Danio rerio atad1a (Outer mitochondrial transmembrane helix translocase)

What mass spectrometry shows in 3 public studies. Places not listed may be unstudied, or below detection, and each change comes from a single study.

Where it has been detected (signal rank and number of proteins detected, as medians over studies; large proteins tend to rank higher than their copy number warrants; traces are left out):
* brain [rank 380 of 800 (1 study)]
* retina [rank 910 of 1300 (1 study)]
* PAC2 cells [rank 4200 of 6400 (1 study)]

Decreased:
* day 28 (late stationary phase) vs day 4 (early exponential phase) — zebrafish PAC2 embryonic cell line cultured cells — 1.6-fold (n=3)
* day 18 (early stationary phase) vs day 7 (mid-exponential phase) — zebrafish PAC2 embryonic cell line cultured cells — 1.7-fold (n=3)